Gallus gallus Aminotran_1_2 domain-containing protein (SPTLC2)

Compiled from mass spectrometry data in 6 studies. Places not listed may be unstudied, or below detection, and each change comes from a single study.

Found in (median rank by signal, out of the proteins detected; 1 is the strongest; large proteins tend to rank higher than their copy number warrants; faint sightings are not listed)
- DT40 cells [no. 2600 of 5100 (2 studies, 1900 to 3300)]
- chondrogenic micromass culture [no. 2800 of 5900 (1 study)]
- brain [no. 3600 of 6300 (1 study)]
- bursa of Fabricius (Gallus gallus with Reticuloendotheliosis virus) [no. 3700 of 5600 (1 study)]

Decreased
- chondrogenic micromass cultures from chicken embryonic limb bud chondroprogenitor cells | day 15 vs day 1 of chondrogenic culture | 2.1× (n=3)

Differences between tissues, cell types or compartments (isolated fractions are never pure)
- Gallus gallus embryo cells | migrasomes (collagen) vs cell body | 3.1× higher (n=3)